**Homo sapiens RNA demethylase ALKBH5 (ALKBH5) (entries 1 to 255 of 511)**

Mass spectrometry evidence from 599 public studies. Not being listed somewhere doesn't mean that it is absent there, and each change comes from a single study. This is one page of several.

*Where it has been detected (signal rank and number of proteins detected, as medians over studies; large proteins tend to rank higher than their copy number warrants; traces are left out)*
HLE-B3 cells | rank 730 of 4600 (1 study)
H460 cells | rank 940 of 6500 (1 study)
HMC3 cells | rank 1400 of 8100 (2 studies, 920 to 1900)
RD cells (Homo sapiens with Enterovirus A71) | rank 800 of 2600 (1 study)
KCNR cells | rank 1600 of 8700 (1 study)
neurons | rank 1400 of 5800 (1 study)
NCI-H1975 cells | rank 1700 of 7900 (1 study)
RPMI-8226 cells | rank 1600 of 6200 (2 studies, 1400 to 1800)
embryoid bodies | rank 1700 of 7200 (1 study)
MAST109 cells | rank 1900 of 8700 (1 study)
OV81.2 cells | rank 1800 of 7200 (1 study)
double-positive cells | rank 1600 of 5800 (1 study)
LM2 cells | rank 1900 of 7400 (1 study)
MO3.13 cells | rank 920 of 1700 (1 study)
endometrium | rank 1500 of 4000 (1 study)
COR-L24 cells | rank 2200 of 8500 (1 study)
293T cells | rank 2100 of 7600 (1 study)
293T cells (Homo sapiens with Severe acute respiratory syndrome coronavirus 2) | rank 2100 of 7600 (1 study)
fibroblastic foci | rank 1300 of 2700 (1 study)
OPM-2 cells | rank 2200 of 8100 (1 study)
A549 cells (Homo sapiens with Simian adenovirus Y25 with Severe acute respiratory syndrome coronavirus 2) | rank 2000 of 6400 (1 study)
TT cells | rank 2200 of 8100 (1 study)
Flp-In T-REx 293 cells | rank 2300 of 8300 (1 study)
neural progenitor cells | rank 2200 of 7300 (3 studies, 1500 to 3400)
CD34+ hematopoietic stem/progenitor cells | rank 2200 of 7000 (1 study)
AC16 cells | rank 2100 of 6500 (2 studies, 1900 to 2200)
T-REx-293 cells | rank 2200 of 7100 (2 studies, 2000 to 2400)
OCI cells | rank 1400 of 2900 (1 study)
Mast97 cells | rank 2500 of 8700 (1 study)
H441 cells | rank 2300 of 7600 (3 studies, 1900 to 3100)
KM12 cells | rank 2000 of 5500 (2 studies, 1800 to 2200)
KYSE-270 cells | rank 2500 of 8300 (1 study)
AC16 cells (Homo sapiens with Severe acute respiratory syndrome coronavirus 2) | rank 1800 of 4400 (1 study)
OV231 cells | rank 2300 of 7200 (1 study)
T-ALL cells | rank 2400 of 7500 (1 study)
SK-MEL-28 cells | rank 2900 of 11000 (1 study)
intermediate monocytes | rank 1800 of 4100 (1 study)
PSN1 cells | rank 2600 of 8900 (1 study)
B-ALL cells | rank 1200 of 1800 (1 study)
medulloblastoma tumor | rank 2600 of 8300 (1 study)
SEM cells | rank 2600 of 8100 (1 study)
A-498 cells | rank 2500 of 7400 (1 study)
SW480 cells | rank 2500 of 6900 (7 studies, 2100 to 3800)
U251 cells | rank 2400 of 6600 (2 studies, 2200 to 2600)
AMO-1 cells | rank 2200 of 5300 (1 study)
HEK293T cells (Homo sapiens with Severe acute respiratory syndrome coronavirus 2) | rank 2200 of 5200 (1 study)
Caco-2 cells | rank 2200 of 5200 (5 studies, 1200 to 3100)
HEK293 cells | rank 2400 of 6500 (40 studies, middle half 1800 to 2700)
Huh7 cells (Homo sapiens with Severe acute respiratory syndrome coronavirus 2) | rank 2600 of 7600 (1 study)
lymphoma cell lines | rank 2900 of 9100 (1 study)
RC-K8 cells | rank 2700 of 7800 (1 study)
cerebral organoids | rank 2600 of 7200 (4 studies, 1500 to 3400)
Hep3B2.1-7 cells | rank 2500 of 6600 (1 study)
CHME3 cells | rank 1900 of 3800 (1 study)
Jurkat cells | rank 2500 of 6500 (14 studies, middle half 1500 to 2800)
BT-20 cells | rank 2800 of 8100 (1 study)
trophectoderm-like cells | rank 2900 of 8600 (1 study)
1321N1 cells | rank 3200 of 11000 (1 study)
SU.86.86 cells | rank 2700 of 7900 (1 study)
HEK293T cells | rank 2400 of 5800 (34 studies, middle half 1900 to 2800)
HEK293A cells | rank 2000 of 4400 (1 study)
cortical organoids | rank 2200 of 4900 (1 study)
KMS-34 cells | rank 2100 of 4700 (1 study)
iPSC-derived neuronal cells | rank 2700 of 7600 (1 study)
NCI-H2030 cells | rank 2300 of 5600 (2 studies, 2100 to 2600)
HAP1 cells | rank 2600 of 7100 (9 studies, middle half 2000 to 3000)
neural stem cells | rank 2900 of 8400 (2 studies, 2200 to 3500)
LP-1 cells | rank 2800 of 8100 (1 study)
DAOY cells | rank 2400 of 5900 (2 studies, 1800 to 3100)
iPSC-derived neurons | rank 2900 of 8100 (3 studies, 2200 to 4000)
MD55A3 cells | rank 2800 of 7700 (1 study)
pancreatic cancer cells | rank 2700 of 7000 (2 studies, 2400 to 3000)
LS180 cells | rank 3300 of 11000 (1 study)
A549 cells (Homo sapiens with Influenza A virus) | rank 2700 of 7100 (4 studies, 2000 to 3800)
CD4+ T cells | rank 2800 of 7700 (2 studies, 2400 to 3200)
prostate cancer cells | rank 3200 of 9600 (1 study)
iPSC-derived retinal pigment epithelium | rank 2800 of 7600 (1 study)
colon organoids | rank 2800 of 7500 (1 study)
Ishikawa cells | rank 2400 of 5400 (2 studies, 2300 to 2500)
A2780 cells | rank 2800 of 7300 (3 studies, 2700 to 2800)
choroid plexus organoids | rank 2600 of 6300 (1 study)
MDA-MB-468 cells | rank 3100 of 8800 (2 studies, 2900 to 3300)
Flp-In 293 cells | rank 2900 of 7700 (1 study)
OVCAR-3 cells | rank 3100 of 8700 (2 studies, 2600 to 3500)
Ramos cells | rank 2700 of 6600 (3 studies, 2400 to 2700)
HUVEC-CS cells | rank 2600 of 5900 (1 study)
MCF-7 cells | rank 2700 of 6400 (19 studies, middle half 2500 to 3000)
Huh7 cells (Homo sapiens with SARS coronavirus) | rank 2700 of 6500 (1 study)
Huh7 cells | rank 2900 of 7500 (8 studies, middle half 2400 to 3200)
SKM-1 cells | rank 2600 of 6000 (1 study)
mesangial cells | rank 2800 of 6800 (1 study)
MOLT-4 cells | rank 2500 of 5600 (2 studies, 2000 to 3000)
prostate cancer organoids | rank 2900 of 7100 (1 study)
TIG-3 cells | rank 2800 of 6700 (1 study)
cultured cancer cells | rank 3100 of 8300 (1 study)
NB4 cells | rank 2400 of 4900 (2 studies, 2300 to 2500)
Huh7 cells (Homo sapiens with MERS coronavirus) | rank 2800 of 6900 (1 study)
SaOS-2 cells | rank 2500 of 5400 (2 studies, 1600 to 3500)
ARPE-19 cells | rank 2800 of 6600 (2 studies, 2500 to 3100)
BLM cells | rank 3000 of 7700 (1 study)
SK-MEL-147 cells | rank 3100 of 8000 (1 study)
A549 cells | rank 2800 of 6500 (23 studies, middle half 2500 to 3100)
NCI-H929 cells | rank 3200 of 8500 (1 study)
mesenchymal stem cells | rank 2900 of 6900 (2 studies, 2700 to 3100)
HD-MB03 cells | rank 2300 of 4300 (2 studies)
JJN-3 cells | rank 3200 of 8400 (1 study)
PC-3 cells | rank 3100 of 7500 (5 studies, 2700 to 4000)
A375 cells | rank 2800 of 6100 (9 studies, middle half 2500 to 3800)
QBI-293 cells | rank 3000 of 7000 (1 study)
lung tumor | rank 2900 of 6800 (2 studies, 1600 to 4300)
U-87 MG cells | rank 3200 of 7900 (2 studies, 2600 to 3700)
mammary epithelial and breast cancer cell lines | rank 2300 of 4300 (1 study)
U1 cells (Homo sapiens with Human immunodeficiency virus 1) | rank 2900 of 6400 (1 study)
A549-ACE2 cells | rank 2700 of 5700 (3 studies, 2500 to 3600)
GAMG cells | rank 3000 of 7000 (2 studies, 2900 to 3100)
BT-549 cells | rank 3100 of 7200 (2 studies, 2700 to 3400)
BEAS-2B cells | rank 2600 of 5200 (2 studies, 1600 to 3600)
SW620 cells | rank 3000 of 6700 (4 studies, 1200 to 3800)
mobilized peripheral blood CD34+ cells | rank 3300 of 8300 (1 study)
U2OS cells | rank 3000 of 6700 (11 studies, middle half 2600 to 3600)
MEG-01 cells | rank 3100 of 7300 (2 studies, 2700 to 3500)
DU145 cells | rank 2900 of 6200 (2 studies, 2700 to 3100)
kidney organoids | rank 2300 of 3800 (2 studies, 2200 to 2300)
glioblastoma cells | rank 3400 of 8700 (2 studies, 3200 to 3600)
OECM-1 cells | rank 3000 of 6700 (1 study)
EBC-1 cells | rank 3100 of 7100 (1 study)
SNU-423 cells | rank 3000 of 6600 (1 study)
breast | rank 2800 of 5900 (1 study)
SH-SY5Y cells | rank 3200 of 7500 (11 studies, middle half 2800 to 3700)
A549-ACE2 cells (Homo sapiens with Severe acute respiratory syndrome coronavirus 2) | rank 2800 of 5700 (3 studies, 2600 to 3600)
A549 cells (Homo sapiens with Influenza B virus) | rank 2700 of 5300 (1 study)
pancreatic islets | rank 3100 of 6900 (1 study)
A431 cells | rank 3300 of 8000 (2 studies)
LNCaP cells | rank 3000 of 6400 (4 studies, 1900 to 4600)
luminal progenitor cells | rank 2800 of 5800 (1 study)
granulosa cells | rank 2800 of 5700 (1 study)
RCC4 cells | rank 3000 of 6300 (1 study)
Merkel cell carcinoma xenograft tumor (Homo sapiens with Mus musculus) | rank 3800 of 11000 (1 study)
glioblastoma primary cells | rank 2100 of 3200 (1 study)
telencephalic organoids | rank 2900 of 5900 (1 study)
cervical squamous cell carcinoma cells | rank 3000 of 6300 (1 study)
HEK293 Flp-In cells | rank 3500 of 8400 (1 study)
Burkitt lymphoma tumor | rank 2600 of 4900 (1 study)
HMEC-1 cells | rank 2200 of 3300 (1 study)
T cells | rank 2600 of 4800 (4 studies, 1800 to 2900)
WPMY-1 cells | rank 2100 of 3100 (1 study)
HepG2 cells | rank 3400 of 7800 (12 studies, middle half 2900 to 3900)
MDA-MB-415 cells | rank 2400 of 4000 (1 study)
articular chondrocytes | rank 3300 of 7200 (1 study)
HCT116 cells | rank 3000 of 6000 (23 studies, middle half 2600 to 3600)
HaCaT cells | rank 3500 of 8400 (3 studies, 3400 to 3700)
MFM223 and MDA-MB-231 cells | rank 3200 of 6900 (1 study)
UM-UC-3 cells | rank 2800 of 5200 (1 study)
HT-29 cells | rank 3500 of 8300 (4 studies, 2400 to 5200)
H1299 cells | rank 3300 of 7300 (3 studies, 2000 to 3600)
OMM2.5 cells | rank 2200 of 3400 (1 study)
osteosarcoma cells | rank 3300 of 7100 (1 study)
SET-2 cells | rank 3000 of 5900 (1 study)
22Rv1 cells | rank 2900 of 5500 (6 studies, 1100 to 4100)
RS4;11 cells | rank 3000 of 5800 (1 study)
iPSC-derived cardiac cells | rank 3300 of 6800 (1 study)
Caco-2 cells (Homo sapiens with Severe acute respiratory syndrome coronavirus 2) | rank 2800 of 4900 (3 studies, 2400 to 3100)
testis | rank 2500 of 3900 (2 studies, 1300 to 3600)
IGROV1 cells | rank 2800 of 5200 (1 study)
BT-474 cells | rank 3500 of 8000 (2 studies, 3500 to 3600)
naive T cells | rank 2900 of 5400 (1 study)
VCaP cells | rank 3400 of 7100 (1 study)
skin tumor | rank 3200 of 6500 (1 study)
NCI-H292 cells | rank 3100 of 6000 (1 study)
leukemic stem/progenitor cells | rank 3500 of 7800 (1 study)
induced pluripotent stem cells | rank 3500 of 7800 (12 studies, middle half 3000 to 3900)
colon cancer cells | rank 3200 of 6100 (1 study)
NALM-6 cells | rank 3700 of 8100 (1 study)
MDA-MB-231 cells | rank 3200 of 6300 (14 studies, middle half 2900 to 3500)
RKO cells | rank 3000 of 5600 (6 studies, 2400 to 3300)
keratinocytes | rank 2700 of 4300 (1 study)
SK-N-BE(2) cells | rank 3300 of 6600 (2 studies, 2900 to 3700)
hematopoietic stem cells | rank 2400 of 3500 (1 study)
glioma stem cells | rank 3800 of 8500 (2 studies, 2900 to 4700)
cancer cell lines | rank 3400 of 6900 (2 studies, 3000 to 3800)
memory T cells | rank 3000 of 5500 (1 study)
CD8+ CAR-T cells | rank 3300 of 6400 (1 study)
AML cells | rank 3200 of 6000 (3 studies, 1800 to 4200)
CD34+ bone marrow cells | rank 2600 of 4100 (1 study)
KM12L4a cells | rank 3100 of 5600 (1 study)
medulloblastoma | rank 3600 of 7700 (2 studies, 2600 to 4600)
iPSC-derived neural cells | rank 3800 of 8300 (1 study)
OE33 cells | rank 2500 of 3700 (1 study)
KBM-7 cells | rank 3600 of 7500 (1 study)
OVCAR-8 cells | rank 3300 of 6300 (2 studies, 3200 to 3400)
Huh7 xenograft tumor (Homo sapiens with Mus musculus) | rank 2800 of 4400 (1 study)
A549 cells (Homo sapiens with Human adenovirus C serotype 5) | rank 3100 of 5600 (1 study)
cerebellum | rank 2600 of 3900 (1 study)
bone marrow plasma cells | rank 2800 of 4400 (2 studies, 1900 to 3600)
A549-hACE2 cells (Homo sapiens with Severe acute respiratory syndrome coronavirus 2) | rank 3400 of 6700 (1 study)
iPSC-derived cardiomyocytes | rank 3300 of 6400 (4 studies, 2900 to 3500)
GSC456 glioblastoma stem cells | rank 3500 of 7000 (1 study)
CD4+ CAR-T cells | rank 3000 of 5100 (1 study)
MM.1S cells | rank 3100 of 5600 (8 studies, middle half 2800 to 3600)
embryonic stem cells | rank 3600 of 7200 (5 studies, 2800 to 4700)
HCC1937 cells | rank 2700 of 4100 (1 study)
renal proximal tubular epithelial cells (Homo sapiens with BK polyomavirus) | rank 3600 of 7500 (1 study)
lung | rank 4200 of 9800 (2 studies, 3500 to 4800)
A549-hACE2 cells | rank 3400 of 6700 (1 study)
gastric cancer cell lines | rank 3700 of 7500 (1 study)
K562 cells | rank 3500 of 7000 (15 studies, middle half 3200 to 3800)
PL-21 cells | rank 3200 of 5700 (1 study)
T47D cells | rank 3100 of 5300 (2 studies, 2600 to 3600)
enteroids | rank 3400 of 6300 (1 study)
NB1 cells | rank 3900 of 8300 (2 studies, 3800 to 4000)
SK-MEL-239 cells | rank 2900 of 4700 (1 study)
Panc-1 cells | rank 3500 of 6600 (5 studies, 2700 to 4000)
EOL-1 cells | rank 3300 of 5900 (1 study)
LX-2 cells | rank 3700 of 7300 (2 studies, 3300 to 4000)
SIG-M5 cells | rank 3300 of 5800 (1 study)
Calu-3 cells (Homo sapiens with Severe acute respiratory syndrome coronavirus 2) | rank 3700 of 7400 (4 studies, 2700 to 4500)
GP2d cells | rank 3400 of 6200 (1 study)
Hs 578T cells | rank 3200 of 5600 (2 studies, 2800 to 3700)
retinal pigment epithelium | rank 3600 of 7100 (1 study)
kidney tubular epithelial cells | rank 4100 of 9200 (1 study)
SK-N-BE(2) cells (Homo sapiens with Human alphaherpesvirus 3) | rank 3200 of 5600 (1 study)
cancer-associated fibroblasts | rank 3500 of 6400 (1 study)
renal proximal tubular epithelial cells | rank 3800 of 7500 (1 study)
U-937 cells | rank 3500 of 6400 (3 studies, 3000 to 4700)
induced neurons | rank 3800 of 7600 (3 studies, 3400 to 4300)
A549-ACE2 cells (Homo sapiens with Severe acute respiratory syndrome-related coronavirus) | rank 3300 of 5700 (1 study)
LM3 cells | rank 3200 of 5300 (1 study)
SK-MEL-2 cells | rank 3900 of 8000 (1 study)
lentoid bodies | rank 4100 of 8700 (1 study)
pericytes | rank 3500 of 6500 (1 study)
Calu-3 cells | rank 3800 of 7400 (2 studies, 3600 to 4000)
foreskin fibroblasts | rank 3800 of 7200 (1 study)
MIA PaCa-2 cells | rank 3500 of 6100 (8 studies, middle half 3200 to 3800)
DLD-1 cells | rank 3900 of 7800 (4 studies, 1700 to 4100)
HMy2.C1R cells | rank 3900 of 7700 (1 study)
brain organoids (Homo sapiens with Oropouche virus) | rank 3200 of 5200 (1 study)
OCI-AML2 cells | rank 3500 of 6100 (1 study)
THP-1 cells | rank 3500 of 6100 (7 studies, 3100 to 4000)
OCI-AML3 cells | rank 3200 of 5200 (2 studies, 2800 to 3600)
ES-2 cells | rank 3100 of 4800 (1 study)
ovarian tumor | rank 4100 of 8100 (2 studies, 3900 to 4300)
OCI-AML5 cells | rank 3500 of 5900 (1 study)
HT-1080 cells | rank 4200 of 8500 (2 studies, 4000 to 4300)
germinal vesicle oocytes | rank 3500 of 6000 (1 study)
pericytes (Homo sapiens with Severe acute respiratory syndrome coronavirus 2) | rank 3600 of 6500 (1 study)
MV4-11 cells | rank 3800 of 7000 (4 studies, 2900 to 4400)
MM6 cells | rank 3500 of 5900 (1 study)
KM12C cells | rank 3700 of 6800 (1 study)
UT-7 cells | rank 3500 of 5900 (1 study)
induced hepatocytes | rank 3500 of 5900 (1 study)
pluripotent stem cells | rank 3400 of 5600 (1 study)
DKFZ-BT66 cells | rank 3500 of 5700 (1 study)
hepatocytes | rank 3300 of 5200 (1 study)
LNCaP AI cells | rank 3800 of 6700 (1 study)
T24 cells | rank 4000 of 7700 (2 studies, 3700 to 4300)